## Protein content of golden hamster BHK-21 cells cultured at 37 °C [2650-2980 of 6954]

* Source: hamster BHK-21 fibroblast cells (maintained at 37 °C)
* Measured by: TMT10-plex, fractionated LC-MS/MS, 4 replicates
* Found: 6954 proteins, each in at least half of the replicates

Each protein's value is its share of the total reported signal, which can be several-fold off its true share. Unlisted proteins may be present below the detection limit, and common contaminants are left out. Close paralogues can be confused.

* Uba52 Ubiquitin-ribosomal protein eL40 fusion protein [A0A1U7R573]  77 ppm
* Dlg1 Disks large homolog 1 [A0A1U7QP26]  77 ppm
* Rad23a UV excision repair protein RAD23 [A0A3Q0CFV4]  77 ppm
* Wdhd1 WD repeat and HMG-box DNA-binding protein 1 [A0A1U7R4M9]  77 ppm
* Ece1 Endothelin-converting enzyme 1 [A0A3Q0D8G1]  77 ppm
* Ints2 Integrator complex subunit 2 [A0A1U8CDF9]  77 ppm
* Arfgef2 Brefeldin A-inhibited guanine nucleotide-exchange protein 2 isoform X1 [A0A1U7QL10]  76 ppm
* Dnajc25 DnaJ homolog subfamily C member 25 [A0A1U7RDT6]  76 ppm
* Strn3 Striatin-3 [A0A3Q0D0T5]  76 ppm
* Pex14 Peroxisomal membrane protein PEX14 [A0A1U8CIK4]  76 ppm
* Dcaf13 DDB1- and CUL4-associated factor 13 [A0A3Q0CVY7]  76 ppm
* Jmjd1c Lysine-specific demethylase [A0A3Q0CRC2]  76 ppm
* Gpaa1 Glycosylphosphatidylinositol anchor attachment 1 protein [A0A1U7R4Z5]  76 ppm
* Ptpn9 Tyrosine-protein phosphatase non-receptor type 9 [A0A1U7QN74]  76 ppm
* Cltb Clathrin light chain [A0A1U7QQ37]  76 ppm
* Hint1 Adenosine 5'-monophosphoramidase HINT1 [A0A1U8BTW3]  76 ppm
* Rab23 Ras-related protein Rab-23 [A0A3Q0CZI1]  76 ppm
* Xpnpep3 Probable Xaa-Pro aminopeptidase 3 [A0A1U8BG71]  76 ppm
* Uhrf1 E3 ubiquitin-protein ligase UHRF [A0A3Q0D986]  76 ppm
* Mrpl30 Large ribosomal subunit protein uL30m [A0A1U7QJT7]  76 ppm
* Casp6 Caspase-6 [A0A1U7QNN7]  76 ppm
* LOC101829268 Glutathione S-transferase [A0A1U7Q2C9]  76 ppm
* Gkap1 G kinase-anchoring protein 1 [A0A1U7R0E7]  76 ppm
* Exosc2 Exosome complex component RRP4 [A0A1U7QTA2]  76 ppm
* Fam3d Protein FAM3D [A0A1U8C4T1]  76 ppm
* Coq8a Atypical kinase COQ8A mitochondrial [A0A1U7R2K6]  76 ppm
* CUNH16orf58 RUS1 family protein C16orf58 homolog [A0A1U7QBW4]  76 ppm
* Galnt1 Polypeptide N-acetylgalactosaminyltransferase [A0A3Q0D823]  76 ppm
* Sdf4 45 kDa calcium-binding protein [A0A1U7QU87]  76 ppm
* Uevld Ubiquitin-conjugating enzyme E2 variant 3 isoform X1 [A0A1U7R7N7]  76 ppm
* Osbpl9 Oxysterol-binding protein [A0A1U7QSL9]  75 ppm
* Gopc Golgi-associated PDZ and coiled-coil motif-containing protein isoform X2 [A0A1U7QGB9]  75 ppm
* Impdh1 Inosine-5'-monophosphate dehydrogenase [A0A1U7QS88]  75 ppm
* Upf2 Regulator of nonsense transcripts 2 [A0A3Q0D4P2]  75 ppm
* Casp3 Caspase-3 [A0A1U7Q288]  75 ppm
* Sirpa Tyrosine-protein phosphatase non-receptor type substrate 1 isoform X2 [A0A1U8BKW3]  75 ppm
* LOC101843704 Protein DDI1 homolog 2 isoform X2 [A0A1U8CLX3]  75 ppm
* Sumf2 Sulfatase-modifying factor 2 [A0A1U8CCL7]  75 ppm
* Sra1 Steroid receptor RNA activator 1 isoform X1 [A0A1U7QC64]  75 ppm
* Ccnk Cyclin-K [A0A3Q0CMQ2]  75 ppm
* Rmdn1 Regulator of microtubule dynamics protein 1 [A0A1U8BT04]  75 ppm
* Grn Granulins [A0A1U8BNJ0]  75 ppm
* Ints7 Integrator complex subunit 7 [A0A1U8CF92]  75 ppm
* Rfc3 Replication factor C subunit 3 [A0A1U7QXP3]  75 ppm
* Usp19 ubiquitinyl hydrolase 1 [A0A3Q0CY08]  75 ppm
* Aspscr1 Tether containing UBX domain for GLUT4 isoform X1 [A0A1U7QD38]  75 ppm
* Pin4 Peptidyl-prolyl cis-trans isomerase [A0A1U8CM33]  75 ppm
* Htt Huntingtin [A0A3Q0CN78]  75 ppm
* Utp11 U3 small nucleolar RNA-associated protein 11 [A0A1U7QR94]  75 ppm
* Sptlc2 Serine palmitoyltransferase 2 [A0A1U7RC47]  75 ppm
* Arih1 RBR-type E3 ubiquitin transferase [A0A1U7QCV1]  75 ppm
* Cnot9 CCR4-NOT transcription complex subunit 9 [A0A1U7QM92]  75 ppm
* Fcho2 F-BAR domain only protein 2 [A0A3Q0CCZ5]  75 ppm
* Ctps2 CTP synthase [A0A1U8C0H7]  75 ppm
* LOC101842632 Zinc finger MYM-type protein 4 [A0A3Q0D6N5]  75 ppm
* Dgkz Diacylglycerol kinase [A0A1U7Q7A2]  74 ppm
* Pycr1 Pyrroline-5-carboxylate reductase [A0A1U8BRB6]  74 ppm
* Sar1a GTP-binding protein SAR1a [A0A1U7QQD5]  74 ppm
* Armc1 Armadillo repeat-containing protein 1 [A0A1U7Q8P3]  74 ppm
* Mtmr12 Myotubularin-related protein 12 [A0A1U7QS49]  74 ppm
* Rptor Regulatory-associated protein of mTOR [A0A3Q0CJ94]  74 ppm
* Dtd1 D-aminoacyl-tRNA deacylase [A0A3Q0CVU2]  74 ppm
* Fam136a Protein FAM136A [A0A1U7QCS2]  74 ppm
* LOC110340053 Cell division cycle and apoptosis regulator protein 1 [A0A3Q0CHZ2]  74 ppm
* Pofut1 GDP-fucose protein O-fucosyltransferase 1 [A0A1U7R540]  74 ppm
* Cdyl Chromodomain Y-like protein isoform X2 [A0A3Q0CJF8]  74 ppm
* Champ1 Chromosome alignment-maintaining phosphoprotein 1 [A0A1U8CHG0]  74 ppm
* Casc4 Protein GOLM2 [A0A3Q0CHC5]  74 ppm
* Clcn6 Chloride channel protein [A0A1U7QI11]  74 ppm
* Rbbp9 Hydrolase RBBP9 [A0A1U7QF67]  74 ppm
* Homer3 Homer protein homolog 3 isoform X1 [A0A1U7QUE5]  74 ppm
* Acad8 Isobutyryl-CoA dehydrogenase mitochondrial [A0A3Q0D3C7]  74 ppm
* Chm Rab proteins geranylgeranyltransferase component A [A0A1U7QXB5]  74 ppm
* Phf14 PHD finger protein 14 isoform X4 [A0A1U8CLL6]  74 ppm
* Mcu Calcium uniporter protein [A0A3Q0CT99]  74 ppm
* Micu2 Calcium uptake protein 2 mitochondrial [A0A3Q0CZC1]  74 ppm
* Sdc2 Syndecan [A0A1U7QTG9]  74 ppm
* Ppp4c Serine/threonine-protein phosphatase [A0A1U7QEI8]  74 ppm
* Nek7 NEK6-subfamily protein kinase [A0A1U7QS17]  74 ppm
* Acsf3 Acyl-CoA synthetase family member 3 mitochondrial isoform X1 [A0A1U8C6D9]  74 ppm
* Fam192a protein FAM192A [A0A1U7R0S9]  74 ppm
* Mrps31 Small ribosomal subunit protein mS31 [A0A3Q0CHE0]  74 ppm
* Ivns1abp Influenza virus NS1A-binding protein isoform X1 [A0A1U7QCZ8]  74 ppm
* Ccdc58 Protein MIX23 [A0A3Q0CSJ2]  74 ppm
* Prpf38a Pre-mRNA-splicing factor 38A [A0A3Q0CTP4]  74 ppm
* Pole DNA polymerase epsilon catalytic subunit [A0A1U8CKP9]  74 ppm
* Tox4 TOX high mobility group box family member 4 [A0A3Q0CAI6]  73 ppm
* Nedd1 Protein NEDD1 [A0A3Q0CLN9]  73 ppm
* Prps1 Ribose-phosphate pyrophosphokinase 1 [A0A1U7QDE2]  73 ppm
* Wdr74 WD repeat-containing protein 74 [A0A3Q0CP44]  73 ppm
* Exosc6 Exosome complex component MTR3 [A0A1U7QIQ1]  73 ppm
* Mrrf Ribosome-recycling factor mitochondrial isoform X4 [A0A3Q0D677]  73 ppm
* LOC106021442 Carbonyl reductase (NADPH) [A0A3Q0CWL9]  73 ppm
* Rab5a small monomeric GTPase [A0A1U7QQE9]  73 ppm
* Trpv2 Transient receptor potential cation channel subfamily V member 2 [A0A1U8BI19]  73 ppm
* Atp2c1 Calcium-transporting ATPase [A0A1U7QX20]  73 ppm
* Gle1 mRNA export factor GLE1 [A0A1U7REG2]  73 ppm
* Ppm1f Protein phosphatase 1F [A0A1U7QNJ4]  73 ppm
* Fmr1 Synaptic functional regulator FMR1 [A0A3Q0CD67]  73 ppm
* Olfml3 Olfactomedin-like protein 3 [A0A1U7QZV1]  73 ppm
* Cog7 Conserved oligomeric Golgi complex subunit 7 [A0A3Q0CW34]  73 ppm
* Acp2 Lysosomal acid phosphatase [A0A3Q0D3X9]  73 ppm
* Arfgap1 ADP-ribosylation factor GTPase-activating protein 1 [A0A1U8C8Y8]  73 ppm
* Peg3 Paternally-expressed gene 3 protein isoform X3 [A0A3Q0DC24]  73 ppm
* Pnp Purine nucleoside phosphorylase [A0A1U7RJ54]  73 ppm
* Rbm6 RNA-binding protein 6 [A0A1U8BZ52]  73 ppm
* Helb DNA helicase B [A0A1U8CNK8]  73 ppm
* Stx8 Syntaxin-8 isoform X2 [A0A3Q0CL49]  73 ppm
* LOC101839163 Cytochrome c oxidase assembly protein COX15 homolog [A0A1U7Q5U4]  73 ppm
* Cdk5 Cell division protein kinase 5 [A0A1U7R6W2]  73 ppm
* Sec16a Protein transport protein sec16 [A0A1U8CTI2]  73 ppm
* Gpx4 Glutathione peroxidase [A0A1U7QXX6]  73 ppm
* Nkrf NF-kappa-B-repressing factor [A0A1U7R0J5]  73 ppm
* Chtf18 Chromosome transmission fidelity protein 18 homolog [A0A3Q0D9K4]  73 ppm
* Srp9 Signal recognition particle 9 kDa protein [A0A1U7R2J1]  73 ppm
* Zfr Zinc finger RNA-binding protein [A0A3Q0D407]  73 ppm
* LOC101828346 Histone H1.4 [A0A1U7Q8Z0]  73 ppm
* Rad23b UV excision repair protein RAD23 [A0A1U7QD35]  73 ppm
* Imp4 U3 small nucleolar ribonucleoprotein protein IMP4 isoform X1 [A0A1U8C351]  73 ppm
* Wipi2 WD repeat domain phosphoinositide-interacting protein 2 [A0A1U7R323]  73 ppm
* Cdk4 Cyclin-dependent kinase 4 [A0A1U7QSC9]  73 ppm
* Retreg1 Reticulophagy receptor FAM134B isoform X1 [A0A1U7QUR8]  72 ppm
* Slc38a2 Sodium-coupled neutral amino acid symporter 2 [A0A1U7Q9P4]  72 ppm
* Mrpl42 Large ribosomal subunit protein mL42 [A0A3Q0CGL0]  72 ppm
* Gaa Lysosomal alpha-glucosidase [A0A1U7QAW0]  72 ppm
* Cdr2l Cerebellar degeneration-related protein 2-like isoform X2 [A0A1U7QL91]  72 ppm
* Cant1 Soluble Calcium-activated nucleotidase 1 [A0A1U8BS09]  72 ppm
* Cwf19l2 CWF19-like protein 2 [A0A3Q0D990]  72 ppm
* Qdpr Dihydropteridine reductase [A0A1U7QXG7]  72 ppm
* Ddx31 ATP-dependent RNA helicase [A0A1U7R1E8]  72 ppm
* Dtnb Dystrobrevin [A0A3Q0D573]  72 ppm
* Thoc7 THO complex subunit 7 homolog [A0A1U7QLF9]  72 ppm
* Camsap2 Calmodulin-regulated spectrin-associated protein 2 isoform X2 [A0A1U8C6X7]  72 ppm
* Fam98b Protein FAM98B [A0A1U8C3N6]  72 ppm
* Ncor1 Nuclear receptor corepressor 1 [A0A3Q0CL80]  72 ppm
* Dhx32 Pre-mRNA-splicing factor ATP-dependent RNA helicase DHX32 [A0A3Q0CTG5]  72 ppm
* Cnn2 Calponin [A0A1U7R0V9]  72 ppm
* Tspan6 Tetraspanin [A0A1U7QQJ2]  72 ppm
* Coq3 Ubiquinone biosynthesis O-methyltransferase mitochondrial [A0A1U7Q717]  72 ppm
* Prpsap2 Phosphoribosyl pyrophosphate synthase-associated protein 2 [A0A1U7Q470]  72 ppm
* Camlg Calcium signal-modulating cyclophilin ligand isoform X2 [A0A1U8C8H4]  72 ppm
* Pus10 tRNA pseudouridine(55) synthase [A0A3Q0CQJ5]  72 ppm
* Dera deoxyribose-phosphate aldolase [A0A1U7Q8L5]  71 ppm
* Sdc4 Syndecan [A0A1U8CVQ0]  71 ppm
* LOC101829482 Mitochondrial nucleoid factor 1 [A0A3Q0DGM6]  71 ppm
* Dcakd Dephospho-CoA kinase domain-containing protein [A0A1U8BS63]  71 ppm
* Dctn3 Dynactin subunit 3 [A0A1U7R164]  71 ppm
* CUNH7orf50 Uncharacterized protein C7orf50 homolog isoform X2 [A0A1U7QJ61]  71 ppm
* LOC106022412 glyceraldehyde-3-phosphate dehydrogenase [A0A1U8CWU9]  71 ppm
* Ccdc124 Coiled-coil domain-containing protein 124 [A0A3Q0CDW9]  71 ppm
* F5 Coagulation factor V isoform X3 [A0A3Q0CSI5]  71 ppm
* Itm2b Integral membrane protein 2 [A0A1U7QCI2]  71 ppm
* Cog6 Conserved oligomeric Golgi complex subunit 6 [A0A1U7QF14]  71 ppm
* Rpl7l1 60S ribosomal protein L7-like 1 [A0A1U7QHI6]  71 ppm
* Fah Fumarylacetoacetase [A0A1U7QRV5]  71 ppm
* Mrpl18 39S ribosomal protein L18 mitochondrial [A0A3Q0CI81]  71 ppm
* Uaca Uveal autoantigen with coiled-coil domains and ankyrin repeats isoform X3 [A0A1U7QVM9]  71 ppm
* Wasf2 Wiskott-Aldrich syndrome protein family member [A0A3Q0D1Z2]  71 ppm
* Cnp 2' 3'-cyclic-nucleotide 3'-phosphodiesterase [A0A1U8D0L4]  71 ppm
* Cisd1 CDGSH iron-sulfur domain-containing protein 1 [A0A1U7Q6G0]  71 ppm
* Ppfia1 Liprin-alpha-1 isoform X10 [A0A3Q0CQM5]  71 ppm
* Nop53 Ribosome biogenesis protein NOP53 [A0A1U8CND9]  71 ppm
* N4bp1 NEDD4-binding protein 1 [A0A3Q0D4G4]  71 ppm
* Prpf38b Pre-mRNA-splicing factor 38B [A0A1U7QDC8]  71 ppm
* Epdr1 Mammalian ependymin-related protein 1 [A0A1U8C312]  70 ppm
* Fads2 Acyl-CoA 6-desaturase [A0A1U7Q654]  70 ppm
* Anp32e Acidic leucine-rich nuclear phosphoprotein 32 family member [A0A1U7QR30]  70 ppm
* Ppp2r2a Serine/threonine-protein phosphatase 2A 55 kDa regulatory subunit B [A0A1U7QXP4]  70 ppm
* Isca1 Iron-sulfur cluster assembly 1 homolog mitochondrial [A0A3Q0D424]  70 ppm
* Abcb1 Multidrug resistance protein 1 [A0A3Q0DDE9]  70 ppm
* Snx12 Sorting nexin-12 [A0A1U7QL55]  70 ppm
* Eed Polycomb protein EED [A0A1U8BWT2]  70 ppm
* Rab38 Ras-related protein Rab [A0A1U7RE91]  70 ppm
* Cog5 Conserved oligomeric Golgi complex subunit 5 [A0A1U7QZD9]  70 ppm
* Sept10 Septin [A0A3Q0CL48]  70 ppm
* Ccnt1 Cyclin-T1 [A0A1U7QGU2]  70 ppm
* Tmem263 Transmembrane protein 263 [A0A1U7QYN7]  70 ppm
* CUNH11orf98 Uncharacterized protein C11orf98 homolog [A0A1U7Q4T7]  70 ppm
* Nelfa Negative elongation factor A [A0A1U7Q4T2]  70 ppm
* Fech Ferrochelatase [Q1HDU3]  70 ppm
* Hspbp1 Hsp70-binding protein 1 [A0A1U7QQX8]  70 ppm
* Mrps10 Small ribosomal subunit protein uS10m [A0A1U7QEU4]  70 ppm
* Nif3l1 NIF3-like protein 1 [A0A1U7QPY9]  70 ppm
* Serinc1 Serine incorporator 1 [A0A3Q0CWZ0]  70 ppm
* Slc38a10 Sodium-coupled neutral amino acid transporter 10 isoform X2 [A0A1U8BZ09]  70 ppm
* ND2 NADH-ubiquinone oxidoreductase chain 2 [C9VZQ8]  70 ppm
* Rnf25 E3 ubiquitin-protein ligase RNF25 isoform X2 [A0A1U7QBT0]  70 ppm
* Cd81 Tetraspanin [A0A1U7QE11]  70 ppm
* LOC106020745 Mitotic spindle assembly checkpoint protein MAD1-like [A0A1U8CBS4]  70 ppm
* Cd109 CD109 antigen isoform X3 [A0A3Q0CWE1]  70 ppm
* Leo1 RNA polymerase-associated protein LEO1 [A0A3Q0CWG3]  70 ppm
* Rmdn3 Regulator of microtubule dynamics protein 3 [A0A1U8CDT2]  70 ppm
* Hars2 histidine--tRNA ligase [A0A1U7QA31]  70 ppm
* Isoc1 Isochorismatase domain-containing protein 1 [A0A1U7QBY8]  70 ppm
* Qrich1 Glutamine-rich protein 1 [A0A3Q0CZ82]  70 ppm
* Pym1 Partner of Y14 and mago isoform X2 [A0A1U7QIN0]  70 ppm
* Sec61b Protein transport protein Sec61 subunit beta [A0A1U7QTG3]  70 ppm
* Cryl1 L-gulonate 3-dehydrogenase [A0A1U8BZP1]  70 ppm
* Gla Alpha-galactosidase [A0A3Q0CNV4]  70 ppm
* Mad2l1 Mitotic spindle assembly checkpoint protein MAD2A [A0A3Q0CZJ4]  69 ppm
* Txnrd2 thioredoxin-disulfide reductase [A0A3Q0D1N2]  69 ppm
* Epha2 receptor protein-tyrosine kinase [A0A3Q0D9C4]  69 ppm
* Rab5b small monomeric GTPase [A0A1U7QS77]  69 ppm
* Knop1 Lysine-rich nucleolar protein 1 isoform X2 [A0A1U8CAV8]  69 ppm
* Ngly1 Peptide-N(4)-(N-acetyl-beta-glucosaminyl)asparagine amidase [A0A1U7QX64]  69 ppm
* Znf326 DBIRD complex subunit ZNF326 [A0A3Q0D1F1]  69 ppm
* Paxbp1 PAX3- and PAX7-binding protein 1 [A0A3Q0CRL9]  69 ppm
* Nom1 Nucleolar MIF4G domain-containing protein 1 [A0A3Q0DF78]  69 ppm
* Fkbp7 peptidylprolyl isomerase [A0A1U7QDB8]  69 ppm
* LOC101843965 MOB-like protein phocein [A0A3Q0D7K9]  69 ppm
* Tmem109 Transmembrane protein 109 [A0A1U8C0F4]  69 ppm
* Epb41l1 Band 4.1-like protein 1 isoform X5 [A0A1U8CJF9]  69 ppm
* Metap1 Methionine aminopeptidase [A0A3Q0DA31]  69 ppm
* Auh Methylglutaconyl-CoA hydratase mitochondrial isoform X1 [A0A1U7QHQ6]  69 ppm
* Ifngr1 Interferon gamma receptor 1 [A0A1U7Q876]  69 ppm
* Carmil1 F-actin-uncapping protein LRRC16A isoform X6 [A0A1U7Q3R8]  69 ppm
* Psph Phosphoserine phosphatase [A0A3Q0D7R9]  68 ppm
* Golt1b Vesicle transport protein GOT1B [A0A1U7QTW4]  68 ppm
* Arl2 ADP-ribosylation factor-like protein 2 [A0A1U7Q4W4]  68 ppm
* Rint1 RAD50-interacting protein 1 [A0A3Q0D420]  68 ppm
* Slc44a1 Choline transporter-like protein [A0A3Q0D1E4]  68 ppm
* Polr1c DNA-directed RNA polymerases I and III subunit RPAC1 [A0A1U7Q815]  68 ppm
* Cggbp1 CGG triplet repeat-binding protein 1 [A0A1U7R089]  68 ppm
* LOC101832879 Ankyrin repeat and KH domain-containing protein 1 isoform X5 [A0A1U7QK45]  68 ppm
* Efemp1 EGF-containing fibulin-like extracellular matrix protein 1 [A0A1U7QPI1]  68 ppm
* Lsm6 U6 snRNA-associated Sm-like protein LSm6 [A0A1U7QRN5]  68 ppm
* Hs2st1 Heparan sulfate 2-O-sulfotransferase 1 [A0A1U7R8R9]  68 ppm
* Nudcd3 NudC domain-containing protein 3 [A0A1U7RGI4]  68 ppm
* Nup210 Nuclear pore membrane glycoprotein 210 [A0A1U7QCV5]  68 ppm
* Ppp1r8 Nuclear inhibitor of protein phosphatase 1 [A0A1U7R534]  68 ppm
* Commd4 COMM domain-containing protein 4 [A0A1U7QYB5]  68 ppm
* Wdr91 WD repeat-containing protein 91 [A0A1U8CE60]  68 ppm
* Usp34 ubiquitinyl hydrolase 1 [A0A3Q0CQU8]  68 ppm
* Ngdn Neuroguidin [A0A3Q0DC05]  68 ppm
* Fam92a Protein FAM92A isoform X3 [A0A1U8BIA4]  68 ppm
* Arhgef12 Rho guanine nucleotide exchange factor 12 isoform X3 [A0A3Q0CNY4]  68 ppm
* Pfdn5 Prefoldin subunit 5 [A0A1U7Q9V2]  68 ppm
* Nup35 Nucleoporin NUP53 [A0A1U7QFU2]  68 ppm
* Ptbp3 Polypyrimidine tract-binding protein 3 [A0A1U7R0R9]  68 ppm
* Scaf1 Splicing factor arginine/serine-rich 19 [A0A1U7RDB7]  68 ppm
* LOC106020891 Dedicator of cytokinesis protein 1 [A0A3Q0CT45]  68 ppm
* Prps2 Ribose-phosphate pyrophosphokinase 2 [A0A1U7QKM6]  68 ppm
* Lclat1 Lysocardiolipin acyltransferase 1 [A0A1U7Q9A2]  68 ppm
* Ndc1 Nucleoporin NDC1 [A0A1U7QEH7]  68 ppm
* Serf2 Small EDRK-rich factor 2 [A0A1U7Q9C3]  68 ppm
* Vcan Versican core protein [A0A3Q0CG12]  68 ppm
* Scrib Protein scribble homolog [A0A3Q0CCT9]  68 ppm
* Irf2bp1 Interferon regulatory factor 2-binding protein 1 [A0A1U7R5F5]  67 ppm
* Coq6 Ubiquinone biosynthesis monooxygenase COQ6 mitochondrial [A0A1U7QUQ5]  67 ppm
* Pml Protein PML isoform X1 [A0A1U8BML8]  67 ppm
* LOC101843592 Acyl-coenzyme A thioesterase 1 [A0A1U7Q8I6]  67 ppm
* Cnot2 CCR4-NOT transcription complex subunit 2 isoform X1 [A0A1U7QXY3]  67 ppm
* Senp7 Sentrin-specific protease 7 isoform X2 [A0A1U7QAP6]  67 ppm
* Lemd2 LEM domain-containing protein 2 [A0A3Q0DAQ0]  67 ppm
* Abi1 Abl interactor 1 isoform X4 [A0A1U7R7N8]  67 ppm
* Ostf1 Osteoclast-stimulating factor 1 [A0A1U7QB24]  67 ppm
* Mak16 Protein MAK16 homolog [A0A1U7Q936]  67 ppm
* Pttg1ip Pituitary tumor-transforming gene 1 protein-interacting protein [A0A1U7QCD3]  67 ppm
* Mfsd10 Major facilitator superfamily domain-containing protein 10 [A0A1U8BX75]  67 ppm
* Ercc3 General transcription and DNA repair factor IIH helicase subunit XPB [A0A1U8CLW6]  67 ppm
* Mettl16 U6 small nuclear RNA (adenine-(43)-N(6))-methyltransferase [A0A3Q0CKS8]  67 ppm
* Pdpn Podoplanin [A0A3Q0D4D1]  67 ppm
* Rprd1a Regulation of nuclear pre-mRNA domain-containing protein [A0A1U7Q7R6]  67 ppm
* Parp4 [A0A3Q0D094]  67 ppm
* Emg1 Ribosomal RNA small subunit methyltransferase NEP1 [A0A1U7QEQ5]  67 ppm
* Foxk2 forkhead box protein K2 [A0A3Q0CPY9]  67 ppm
* Melk Maternal embryonic leucine zipper kinase [A0A1U8C9E2]  67 ppm
* Hcls1 Hematopoietic lineage cell-specific protein [A0A1U8C284]  67 ppm
* Polr2h DNA-directed RNA polymerases I II and III subunit RPABC3 [A0A1U7QGC5]  67 ppm
* Chd8 Chromodomain-helicase-DNA-binding protein 8 [A0A1U8CSF2]  67 ppm
* Map7d1 MAP7 domain-containing protein 1 [A0A3Q0DFH4]  67 ppm
* Lrrc40 Leucine-rich repeat-containing protein 40 isoform X1 [A0A1U7RB79]  67 ppm
* LOC101834274 Cytochrome c oxidase assembly factor 7 [A0A1U7QQ06]  67 ppm
* Nvl Nuclear valosin-containing protein-like isoform X1 [A0A1U7R2J6]  67 ppm
* Rabgef1 Rab5 GDP/GTP exchange factor isoform X1 [A0A1U7R6D0]  67 ppm
* Zfpl1 Zinc finger protein-like 1 [A0A1U8C2T3]  67 ppm
* Kat7 histone acetyltransferase [A0A3Q0CZZ3]  67 ppm
* Kif11 Kinesin-like protein KIF11 [A0A3Q0CIB9]  67 ppm
* Pgap1 GPI inositol-deacylase [A0A3Q0D454]  67 ppm
* Npepl1 Probable aminopeptidase NPEPL1 [A0A1U7QTS1]  67 ppm
* Cxxc1 CXXC-type zinc finger protein 1 [A0A1U7QD05]  67 ppm
* Ssu72 RNA polymerase II subunit A C-terminal domain phosphatase SSU72 [A0A1U8CIA5]  67 ppm
* Ttc27 Tetratricopeptide repeat protein 27 [A0A3Q0CQZ8]  67 ppm
* Exosc8 Ribosomal RNA-processing protein 43 [A0A1U8C3X8]  67 ppm
* Gtpbp10 GTP-binding protein 10 [A0A1U8CKA7]  66 ppm
* Pum1 Pumilio homolog 1 [A0A1U7QRV2]  66 ppm
* Dcaf7 DDB1- and CUL4-associated factor 7 [A0A1U7QDK6]  66 ppm
* Pi4k2b Phosphatidylinositol 4-kinase type 2 [A0A1U7QBI7]  66 ppm
* Dlgap5 Disks large-associated protein 5 isoform X1 [A0A3Q0C8U2]  66 ppm
* LOC101825355 Guanine nucleotide-binding protein subunit alpha [A0A1U7Q621]  66 ppm
* Pcbd2 4a-hydroxytetrahydrobiopterin dehydratase [A0A3Q0D4P5]  66 ppm
* Srsf9 Serine/arginine-rich splicing factor 9 [A0A1U7QHF7]  66 ppm
* Eri1 3'-5' exoribonuclease 1 [A0A1U7Q7F5]  66 ppm
* Bola2b BolA-like protein 2 [A0A1U7Q6T0]  66 ppm
* Mrps16 Small ribosomal subunit protein bS16m [A0A1U7RBC2]  66 ppm
* Nsd2 Histone-lysine N-methyltransferase NSD2 [A0A1U8BP37]  66 ppm
* Dnajc14 DnaJ homolog subfamily C member 14 [A0A1U7QS71]  66 ppm
* LOC101824306 Calcium-transporting ATPase [A0A3Q0CVQ1]  66 ppm
* Ehmt2 Histone-lysine N-methyltransferase EHMT2 isoform X1 [A0A3Q0CAE6]  66 ppm
* Csf1r receptor protein-tyrosine kinase [A0A1U7QWR1]  66 ppm
* Aars2 Alanine--tRNA ligase [A0A1U7Q809]  66 ppm
* Gtf3c4 General transcription factor 3C polypeptide 4 [A0A1U7RBV0]  66 ppm
* Qtrt2 Queuine tRNA-ribosyltransferase accessory subunit 2 [A0A1U8BYP7]  66 ppm
* Patl1 Protein PAT1 homolog 1 [A0A3Q0D670]  66 ppm
* Ptrh2 peptidyl-tRNA hydrolase [A0A1U8C2Y9]  66 ppm
* Ubl4a Ubiquitin-like protein 4A [A0A1U7R3U5]  66 ppm
* Frg1 Protein FRG1 [A0A1U7QIB7]  66 ppm
* Aldh5a1 Succinate-semialdehyde dehydrogenase mitochondrial [A0A3Q0CJ85]  66 ppm
* Slc39a10 Zinc transporter ZIP10 [A0A3Q0D885]  66 ppm
* Zc2hc1a Zinc finger C2HC domain-containing protein 1A [A0A3Q0CK41]  66 ppm
* CUNH12orf10 UPF0160 protein MYG1 mitochondrial [A0A1U7Q427]  66 ppm
* Galns N-acetylgalactosamine-6-sulfatase [A0A3Q0CQ58]  66 ppm
* Ubr1 E3 ubiquitin-protein ligase [A0A3Q0CML7]  65 ppm
* Cwf19l1 CWF19-like protein 1 [A0A3Q0DBG8]  65 ppm
* Crk Adapter molecule crk [A0A1U7Q9Y2]  65 ppm
* Cd68 Macrosialin [A0A1U7Q8F3]  65 ppm
* Luc7l RNA-binding protein Luc7-like 1 [A0A1U8CCK2]  65 ppm
* Apaf1 Apoptotic protease-activating factor 1 [A0A3Q0CLZ7]  65 ppm
* Lypla2 palmitoyl-protein hydrolase [A0A1U7R588]  65 ppm
* Nfu1 NFU1 iron-sulfur cluster scaffold homolog mitochondrial [A0A1U7QFH7]  65 ppm
* Ndufs5 NADH dehydrogenase [ubiquinone] iron-sulfur protein 5 [A0A1U7QR88]  65 ppm
* LOC110340158 Chromodomain-helicase-DNA-binding protein 4-like [A0A3Q0CI09]  65 ppm
* Usp28 ubiquitinyl hydrolase 1 [A0A1U8BMS4]  65 ppm
* Dcbld2 Discoidin CUB and LCCL domain-containing protein 2 [A0A1U8C2G3]  65 ppm
* Cmas N-acylneuraminate cytidylyltransferase [A0A1U7QTW9]  65 ppm
* Flrt3 Leucine-rich repeat transmembrane protein FLRT3 [A0A1U8BK12]  65 ppm
* LOC101833484 Splicing factor 3A subunit 3-like [A0A1U7RH54]  65 ppm
* Rab22a Ras-related protein Rab-22A isoform X3 [A0A1U7QIA0]  65 ppm
* LOC101833406 protein lifeguard 3-like [A0A1U8BZX0]  65 ppm
* Trim25 E3 ubiquitin/ISG15 ligase TRIM25 [A0A1U8CB90]  65 ppm
* akr Aldo-keto reductase family 1 member B10 [F1SWE8]  65 ppm